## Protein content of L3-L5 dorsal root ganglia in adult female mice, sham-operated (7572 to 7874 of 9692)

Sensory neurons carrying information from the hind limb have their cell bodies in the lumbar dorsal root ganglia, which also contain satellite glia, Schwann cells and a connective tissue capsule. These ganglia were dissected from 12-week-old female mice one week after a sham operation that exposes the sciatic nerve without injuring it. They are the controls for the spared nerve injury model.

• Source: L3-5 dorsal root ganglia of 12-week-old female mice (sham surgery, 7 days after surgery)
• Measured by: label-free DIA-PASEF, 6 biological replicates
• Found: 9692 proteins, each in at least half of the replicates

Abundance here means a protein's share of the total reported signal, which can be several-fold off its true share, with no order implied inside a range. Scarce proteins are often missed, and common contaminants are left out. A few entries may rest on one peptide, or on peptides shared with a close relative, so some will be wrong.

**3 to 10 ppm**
• Abca17/Abca3 ATP-binding cassette sub-family A member 17 [E9PX95]
• Abhd14a Protein ABHD14A [Q922Q6]
• Accs 1-aminocyclopropane-1-carboxylate synthase-like protein 1 [A2AIG8]
• Actr8 Actin-related protein 8 [Q8R2S9]
• Adam15 Disintegrin and metalloproteinase domain-containing protein 15 [O88839]
• Adcy2 Adenylate cyclase type 2 [Q80TL1]
• Adgra2 Adhesion G protein-coupled receptor A2 [Q91ZV8]
• Adgrb1 Adhesion G protein-coupled receptor B1 [Q3UHD1]
• Adra2a Alpha-2A adrenergic receptor [Q01338]
• Ahi1 Jouberin [Q8K3E5]
• Aig1 Androgen-induced gene 1 protein [Q9D8B1]
• Akr1c18/Akr1c21 Aldo-keto reductase family 1 member C18 [Q8K023]
• Alas1 5-aminolevulinate synthase, non-specific, mitochondrial [Q8VC19]
• Alox5 Polyunsaturated fatty acid 5-lipoxygenase [P48999]
• Amigo2 Amphoterin-induced protein 2 [Q80ZD9]
• Angpt2 Angiopoietin-2 [O35608]
• Anks1b Ankyrin repeat and sterile alpha motif domain-containing protein 1B [Q8BIZ1]
• Ap5m1 AP-5 complex subunit mu-1 [Q8BJ63]
• Apom Apolipoprotein M [Q9Z1R3]
• Aqp11 Aquaporin-11 [Q8BHH1]
• Arhgap10 Rho GTPase-activating protein 10 [Q6Y5D8]
• Arhgap29 Rho GTPase-activating protein 29 [Q8CGF1]
• Arhgap30/Arhgap32/Arhgap33 Rho GTPase-activating protein 30 [Q640N3]
• Arl10 ADP-ribosylation factor-like protein 10 [Q9QXJ4]
• Arl15 ADP-ribosylation factor-like protein 15 [Q8BGR6]
• Asb1 Ankyrin repeat and SOCS box protein 1 [Q9WV74]
• Asb3 Ankyrin repeat and SOCS box protein 3 [Q9WV72]
• Asphd1 Aspartate beta-hydroxylase domain-containing protein 1 [Q2TA57]
• Atxn1l Ataxin-1-like [P0C7T6]
• Azin2 Antizyme inhibitor 2 [Q8BVM4]
• B3GNT2 N-acetyllactosaminide beta-1,3-N-acetylglucosaminyltransferase 2 [Q9Z222]
• Bap18
• Bcl10 B-cell lymphoma/leukemia 10 [Q9Z0H7]
• Bmpr1a Bone morphogenetic protein receptor type-1A [P36895]
• Bmx Cytoplasmic tyrosine-protein kinase BMX [P97504]
• Bola3 BolA-like protein 3 [Q8CEI1]
• Brd9 Bromodomain-containing protein 9 [Q3UQU0]
• Brpf1 Peregrin [B2RRD7]
• C2 Complement C2 [P21180]
• C5ar1 C5a anaphylatoxin chemotactic receptor 1 [P30993]
• C9orf72 Guanine nucleotide exchange factor C9orf72 homolog [Q6DFW0]
• Ca8 Carbonic anhydrase-related protein [P28651]
• Camk1g Calcium/calmodulin-dependent protein kinase type 1G [Q91VB2]
• Carnmt1 Carnosine N-methyltransferase [Q80UY1]
• Casq2 Calsequestrin-2 [O09161]
• Cbx8 Chromobox protein homolog 8 [Q9QXV1]
• Ccdc12 Coiled-coil domain-containing protein 12 [Q8R344]
• Ccdc85b Coiled-coil domain-containing protein 85B [Q6PDY0]
• Ccnk Cyclin-K [O88874]
• Cd248 Endosialin [Q91V98]
• Cdadc1 Cytidine and dCMP deaminase domain-containing protein 1 [Q8BMD5]
• Cdc42bpg Serine/threonine-protein kinase MRCK gamma [Q80UW5]
• Cdo1 Cysteine dioxygenase type 1 [P60334]
• Cep112 Centrosomal protein of 112 kDa [Q5PR68]
• Cgrrf1 Cell growth regulator with RING finger domain protein 1 [Q8BMJ7]
• Chchd5 Coiled-coil-helix-coiled-coil-helix domain-containing protein 5 [Q9CQP3]
• Churc1 Protein Churchill [Q6DG52]
• Clasrp CLK4-associating serine/arginine rich protein [Q8CFC7]
• Clec16a Protein CLEC16A [Q80U30]
• Clic6 Chloride intracellular channel protein 6 [Q8BHB9]
• Clmn Calmin [Q8C5W0]
• Cln3 Battenin [Q61124]
• Clp1 Polyribonucleotide 5'-hydroxyl-kinase Clp1 [Q99LI9]
• Cop1 E3 ubiquitin-protein ligase COP1 [Q9R1A8]
• Cox10 Protoheme IX farnesyltransferase, mitochondrial [Q8CFY5]
• Cox19 Cytochrome c oxidase assembly protein COX19 [Q8K0C8]
• Cox4i2 Cytochrome c oxidase subunit 4 isoform 2, mitochondrial [Q91W29]
• Crls1 Cardiolipin synthase (CMP-forming) [Q80ZM8]
• Crtac1 Cartilage acidic protein 1 [Q8R555]
• Csgalnact1 Chondroitin sulfate N-acetylgalactosaminyltransferase 1 [Q8BJQ9]
• Csmd1 CUB and sushi domain-containing protein 1 [Q923L3]
• Ctsg Cathepsin G [P28293]
• Cyp7b1 Cytochrome P450 7B1 [Q60991]
• Daxx Death domain-associated protein 6 [O35613]
• Dbr1 Lariat debranching enzyme [Q923B1]
• Ddx10 Probable ATP-dependent RNA helicase DDX10 [Q80Y44]
• Ddx31 ATP-dependent DNA helicase DDX31 [Q6NZQ2]
• Dennd11 DENN domain-containing protein 11 [Q3UHG7]
• Dennd2a DENN domain-containing protein 2A [Q8C4S8]
• Dennd3 DENN domain-containing protein 3 [A2RT67]
• Dgka Diacylglycerol kinase alpha [O88673]
• Dhdds Dehydrodolichyl diphosphate synthase complex subunit Dhdds [Q99KU1]
• Dnaaf9 Dynein axonemal assembly factor 9 [Q7TT23]
• Dnase2 Deoxyribonuclease-2-alpha [P56542]
• Dner Delta and Notch-like epidermal growth factor-related receptor [Q8JZM4]
• Dnttip1 Deoxynucleotidyltransferase terminal-interacting protein 1 [Q99LB0]
• Dpy19l3 Protein C-mannosyl-transferase DPY19L3 [Q71B07]
• Dtnbp1 Dysbindin [Q91WZ8]
• Dvl1 Segment polarity protein dishevelled homolog DVL-1 [P51141]
• Ear2 Eosinophil cationic protein 2 [P97425]
• Ecm2 Extracellular matrix protein 2 [Q5FW85]
• Edem2 ER degradation-enhancing alpha-mannosidase-like protein 2 [Q8BJT9]
• Ehbp1l1 EH domain-binding protein 1-like protein 1 [Q99MS7]
• Elfn1 Protein ELFN1 [Q8C8T7]
• Elmod1 ELMO domain-containing protein 1 [Q3V1U8]
• Emg1 Ribosomal RNA small subunit methyltransferase NEP1 [O35130]
• Eng Endoglin [Q63961]
• Enpp2 Autotaxin [Q9R1E6]
• Entrep3 Protein ENTREP3 [Q5HZJ5]
• F13b Coagulation factor XIII B chain [Q07968]
• Faap100 Fanconi anemia core complex-associated protein 100 [A2ACJ2]
• Faim2 Protein lifeguard 2 [Q8K097]
• Fam168a Protein FAM168A [Q8BGZ2]
• Fam193a Protein FAM193A [Q8CGI1]
• Fam210b Protein FAM210B, mitochondrial [Q9D8B6]
• Fam241a Uncharacterized protein FAM241A [Q9CZL2]
• Fam76a Protein FAM76A [Q922G2]
• Fam76b Protein FAM76B [Q80XP8]
• Fam83h Protein FAM83H [Q148V8]
• Fbxl3 F-box/LRR-repeat protein 3 [Q8C4V4]
• Fbxo41 F-box only protein 41 [Q6NS60]
• Fbxo9 F-box only protein 9 [Q8BK06]
• Fcf1 rRNA-processing protein FCF1 homolog [Q9CTH6]
• Fchsd1 F-BAR and double SH3 domains protein 1 [Q6PFY1]
• Fgd2 FYVE, RhoGEF and PH domain-containing protein 2 [Q8BY35]
• Fkbp14 Peptidyl-prolyl cis-trans isomerase FKBP14 [P59024]
• Fkrp Ribitol 5-phosphate transferase FKRP [Q8CG64]
• Fktn Ribitol-5-phosphate transferase FKTN [Q8R507]
• Flcn Folliculin [Q8QZS3]
• Fndc10 Fibronectin type III domain-containing protein 10 [A2A9Q0]
• Gabra2 Gamma-aminobutyric acid receptor subunit alpha-2 [P26048]
• Garem1 GRB2-associated and regulator of MAPK protein [Q3UFT3]
• Gatc Glutamyl-tRNA(Gln) amidotransferase subunit C, mitochondrial [Q8CBY0]
• Gcfc2 Intron Large complex component GCFC2 [Q8BKT3]
• Gdpd2 Glycerophosphoinositol inositolphosphodiesterase GDPD2 [Q9ESM6]
• Gfod2 Glucose-fructose oxidoreductase domain-containing protein 2 [Q9CYH5]
• Gls2 Glutaminase liver isoform, mitochondrial [Q571F8]
• Gpr37 Prosaposin receptor GPR37 [Q9QY42]
• Grip1 Glutamate receptor-interacting protein 1 [Q925T6]
• Gse1 Genetic suppressor element 1 [Q3U3C9]
• Gtdc1 tRNA-queuosine alpha-mannosyltransferase [Q8BW56]
• Gtf2a1 Transcription initiation factor IIA subunit 1 [Q99PM3]
• Gtf2e2 General transcription factor IIE subunit 2 [Q9D902]
• Gtf2h1 General transcription factor IIH subunit 1 [Q9DBA9]
• Gtpbp3 5-taurinomethyluridine-[tRNA] synthase subunit GTPB3, mitochondrial [Q923K4]
• Gucy2c/Gucy2e/Gucy2f/… Guanylyl cyclase C [Q3UWA6]
• Hapln1 Hyaluronan and proteoglycan link protein 1 [Q9QUP5]
• Hcn3 Potassium/sodium hyperpolarization-activated cyclic nucleotide-gated channel 3 [O88705]
• Hesx1 Homeobox expressed in ES cells 1 [Q61658]
• Hgfac Hepatocyte growth factor activator serine protease [Q9R098]
• Hgh1 Protein HGH1 homolog [Q8C3I8]
• Homer1 Homer protein homolog 1 [Q9Z2Y3]
• Hs6st1 Heparan-sulfate 6-O-sulfotransferase 1 [Q9QYK5]
• Hspb11
• Hus1 Checkpoint protein HUS1 [Q8BQY8]
• Igfn1 Immunoglobulin-like and fibronectin type III domain-containing protein 1 [Q3KNY0]
• Ilrun Protein ILRUN [Q3TT38]
• Impa2 Inositol monophosphatase 2 [Q91UZ5]
• Ing4 Inhibitor of growth protein 4 [Q8C0D7]
• Isg20l2 Interferon-stimulated 20 kDa exonuclease-like 2 [Q3U1G5]
• Itga4 Integrin alpha-4 [Q00651]
• Itgb1bp1 Integrin beta-1-binding protein 1 [O35671]
• Jmjd7 Bifunctional peptidase and (3S)-lysyl hydroxylase Jmjd7 [P0C872]
• Jun Transcription factor Jun [P05627]
• Kcnc3 Voltage-gated potassium channel KCNC3 [Q63959]
• Kctd21 BTB/POZ domain-containing protein KCTD21 [Q3URF8]
• Kdm3a/Kdm3b Lysine-specific demethylase 3A [Q6PCM1]
• Kdm5a Lysine-specific demethylase 5A [Q3UXZ9]
• Kdm5b Lysine-specific demethylase 5B [Q80Y84]
• Kifc3 Kinesin-like protein KIFC3 [O35231]
• Klf13 Krueppel-like factor 13 [Q9JJZ6]
• Klhdc2 Kelch domain-containing protein 2 [Q4G5Y1]
• Klhdc4 Kelch domain-containing protein 4 [Q921I2]
• Klhl41 Kelch-like protein 41 [A2AUC9]
• Kri1 Protein KRI1 homolog [Q8VDQ9]
• Ksr2 Kinase suppressor of Ras 2 [Q3UVC0]
• Lef1/Tcf7/Tcf7l1 Lymphoid enhancer-binding factor 1 [P27782]
• Loxl3 Lysyl oxidase homolog 3 [Q9Z175]
• Lrrc14 Leucine-rich repeat-containing protein 14 [Q8VC16]
• Lrrc4/Lrrc4b/Lrrc4c Leucine-rich repeat-containing protein 4 [Q99PH1]
• Lrrc8b Volume-regulated anion channel subunit LRRC8B [Q5DU41]
• Ltbp3 Latent-transforming growth factor beta-binding protein 3 [Q61810]
• Ly6h Lymphocyte antigen 6H [Q9WUC3]
• Lzts1 Leucine zipper putative tumor suppressor 1 [P60853]
• Mapk7 Mitogen-activated protein kinase 7 [Q9WVS8]
• Mast3 Microtubule-associated serine/threonine-protein kinase 3 [Q3U214]
• Mcm4 DNA replication licensing factor MCM4 [P49717]
• Mcm6 DNA replication licensing factor MCM6 [P97311]
• Mcm7 DNA replication licensing factor MCM7 [Q61881]
• Med14 Mediator of RNA polymerase II transcription subunit 14 [A2ABV5]
• Med26 Mediator of RNA polymerase II transcription subunit 26 [Q7TN02]
• Med6 Mediator of RNA polymerase II transcription subunit 6 [Q921D4]
• Megf10 Multiple epidermal growth factor-like domains protein 10 [Q6DIB5]
• Mettl15 12S rRNA N(4)-cytidine methyltransferase METTL15 [Q9DCL4]
• Mex3d RNA-binding protein MEX3D [Q3UE17]
• Mgat4a Alpha-1,3-mannosyl-glycoprotein 4-beta-N-acetylglucosaminyltransferase A [Q812G0]
• Mgat4b Alpha-1,3-mannosyl-glycoprotein 4-beta-N-acetylglucosaminyltransferase B [Q812F8]
• Micall1 MICAL-like protein 1 [Q8BGT6]
• Mitd1 MIT domain-containing protein 1 [Q8VDV8]
• Mlh1 DNA mismatch repair protein Mlh1 [Q9JK91]
• Mphosph8 M-phase phosphoprotein 8 [Q3TYA6]
• Mpnd MPN domain-containing protein [Q3TV65]
• Msrb3 Methionine-R-sulfoxide reductase B3, mitochondrial [Q8BU85]
• Mterf4 Transcription termination factor 4, mitochondrial [Q8BVN4]
• Mtus2 Microtubule-associated tumor suppressor candidate 2 homolog [Q3UHD3]
• Myo16 Unconventional myosin-XVI [Q5DU14]
• Nab1 NGFI-A-binding protein 1 [Q61122]
• Ncf1 Neutrophil cytosol factor 1 [Q09014]
• Nek4 Serine/threonine-protein kinase Nek4 [Q9Z1J2]
• Nek6 Serine/threonine-protein kinase Nek6 [Q9ES70]
• Ngef Ephexin-1 [Q8CHT1]
• Nhsl2 NHS-like protein 2 [B1AXH1]
• Nkap NF-kappa-B-activating protein [Q9D0F4]
• Nop53 Ribosome biogenesis protein NOP53 [Q8BK35]
• Nop9 Nucleolar protein 9 [Q8BMC4]
• Nr2c1 Nuclear receptor subfamily 2 group C member 1 [Q505F1]
• Nrxn2
• Nsd2 Histone-lysine N-methyltransferase NSD2 [Q8BVE8]
• Obi1 ORC ubiquitin ligase 1 [Q8K2Y0]
• Ogfrl1 Opioid growth factor receptor-like protein 1 [Q8VE52]
• Otud3 OTU domain-containing protein 3 [B1AZ99]
• P2ry1 P2Y purinoceptor 1 [P49650]
• Paip2/Paip2b Polyadenylate-binding protein-interacting protein 2 [Q9D6V8]
• Pcnx1 Pecanex-like protein 1 [Q9QYC1]
• Pcsk1 Neuroendocrine convertase 1 [P63239]
• Pgpep1 Pyroglutamyl-peptidase 1 [Q9ESW8]
• Plekha3 Pleckstrin homology domain-containing family A member 3 [Q9ERS4]
• Plekho1 Pleckstrin homology domain-containing family O member 1 [Q9JIY0]
• Poll DNA polymerase lambda [Q9QXE2]
• Polr2j DNA-directed RNA polymerase II subunit RPB11 [O08740]
• Polr2l DNA-directed RNA polymerases I, II, and III subunit RPABC5 [P62876]
• Pros1 Vitamin K-dependent protein S [Q08761]
• Prr15 Proline-rich protein 15 [Q9D1T5]
• Ptp4a3 Protein tyrosine phosphatase type IVA 3 [Q9D658]
• Ptpn3 Tyrosine-protein phosphatase non-receptor type 3 [A2ALK8]
• Ptprm Receptor-type tyrosine-protein phosphatase mu [P28828]
• Ptprn2 Receptor-type tyrosine-protein phosphatase N2 [P80560]
• Pxmp2 Peroxisomal membrane protein 2 [P42925]
• Rab27b Ras-related protein Rab-27B [Q99P58]
• Rab43 Ras-related protein Rab-43 [Q8CG50]
• Rasgrp1 RAS guanyl-releasing protein 1 [Q9Z1S3]
• Rbks Ribokinase [Q8R1Q9]
• Rdh10 Retinol dehydrogenase 10 [Q8VCH7]
• Rgs4 Regulator of G-protein signaling 4 [O08899]
• Riok1 Serine/threonine-protein kinase RIO1 [Q922Q2]
• Rnaseh1 Ribonuclease H1 [O70338]
• Rnaseh2a Ribonuclease H2 subunit A [Q9CWY8]
• Rnf10 E3 ubiquitin-protein ligase RNF10 [Q3UIW5]
• Rnf145 RING finger protein 145 [Q5SWK7]
• Rragd Ras-related GTP-binding protein D [Q7TT45]
• Rybp RING1 and YY1-binding protein [Q8CCI5]
• S1pr2 Sphingosine 1-phosphate receptor 2 [P52592]
• Sash3 SAM and SH3 domain-containing protein 3 [Q8K352]
• Satb1 DNA-binding protein SATB1 [Q60611]
• Scarf2 Scavenger receptor class F member 2 [P59222]
• Scd2 Stearoyl-CoA desaturase 2 [P13011]
• Sdc1 Syndecan-1 [P18828]
• Sema4a Semaphorin-4A [Q62178]
• Sema4c Semaphorin-4C [Q64151]
• Senp6 Sentrin-specific protease 6 [Q6P7W0]
• Setd2 Histone-lysine N-methyltransferase SETD2 [E9Q5F9]
• Sike1 Suppressor of IKBKE 1 [Q9CPR7]
• Six4 Homeobox protein SIX4 [Q61321]
• Slc43a2 Large neutral amino acids transporter small subunit 4 [Q8CGA3]
• Slc7a6 Y+L amino acid transporter 2 [Q8BGK6]
• Slc8a2 Sodium/calcium exchanger 2 [Q8K596]
• Slx9 Ribosome biogenesis protein SLX9 homolog [P58468]
• Smad5 Mothers against decapentaplegic homolog 5 [P97454]
• Smc2 Structural maintenance of chromosomes protein 2 [Q8CG48]
• Smc6 Structural maintenance of chromosomes protein 6 [Q924W5]
• Smug1 Single-strand selective monofunctional uracil DNA glycosylase [Q6P5C5]
• Snx25 Sorting nexin-25 [Q3ZT31]
• Spry4 Protein sprouty homolog 4 [Q9WTP2]
• Syf2 Pre-mRNA-splicing factor SYF2 [Q9D198]
• Taf11 Transcription initiation factor TFIID subunit 11 [Q99JX1]
• Taf5 Transcription initiation factor TFIID subunit 5 [Q8C092]
• Taf5l TAF5-like RNA polymerase II p300/CBP-associated factor-associated factor 65 kDa subunit 5L [Q91WQ5]
• Tbc1d32 Protein broad-minded [Q3URV1]
• Tbc1d7 TBC1 domain family member 7 [Q9D0K0]
• Tchp Trichoplein keratin filament-binding protein [Q3TVW5]
• Tdp1 Tyrosyl-DNA phosphodiesterase 1 [Q8BJ37]
• Tlk1 Serine/threonine-protein kinase tousled-like 1 [Q8C0V0]
• Tmc6 Transmembrane channel-like protein 6 [Q7TN60]
• Tmem186 Transmembrane protein 186 [Q9CR76]
• Tmem219 Insulin-like growth factor-binding protein 3 receptor [Q9D123]
• Tmem237 Transmembrane protein 237 [Q3V0J1]
• Tmem38b Trimeric intracellular cation channel type B [Q9DAV9]
• Tmem97 Sigma intracellular receptor 2 [Q8VD00]
• Tmtc2 Protein O-mannosyl-transferase TMTC2 [Q56A06]
• Tnc Tenascin [Q80YX1]
• Tnrc6a Trinucleotide repeat-containing gene 6A protein [Q3UHK8]
• Topbp1 DNA topoisomerase 2-binding protein 1 [Q6ZQF0]
• Tp53bp2 Apoptosis-stimulating of p53 protein 2 [Q8CG79]
• Trim26 Tripartite motif-containing protein 26 [Q99PN3]
• Trpm7 Transient receptor potential cation channel subfamily M member 7 [Q923J1]
• Tspyl1 Testis-specific Y-encoded-like protein 1 [O88852]
• Tspyl5 Testis-specific Y-encoded-like protein 5 [Q69ZB3]
• Ttc28 Tetratricopeptide repeat protein 28 [Q80XJ3]
• Tti2 TELO2-interacting protein 2 [Q8BGV4]
• Ulk2 Serine/threonine-protein kinase ULK2 [Q9QY01]
• Unc13a/Unc13b/Unc13c Protein unc-13 homolog A [Q4KUS2]
• Usp40 Ubiquitin carboxyl-terminal hydrolase 40 [Q8BWR4]
• Wnk2 Serine/threonine-protein kinase WNK2 [Q3UH66]
• Wtip Wilms tumor protein 1-interacting protein [Q7TQJ8]
• Xiap E3 ubiquitin-protein ligase XIAP [Q60989]
• Xylb Xylulose kinase [Q3TNA1]
• Yipf1 Protein YIPF1 [Q91VU1]
• Yrdc Threonylcarbamoyl-AMP synthase [Q3U5F4]
• Zdhhc20 Palmitoyltransferase ZDHHC20 [Q5Y5T1]
• Zhx1 Zinc fingers and homeoboxes protein 1 [P70121]
• Zmat4 Zinc finger matrin-type protein 4 [Q8BZ94]
• Znf260 Zinc finger protein 260 [Q62513]
• Znf462 Zinc finger protein 462 [B1AWL2]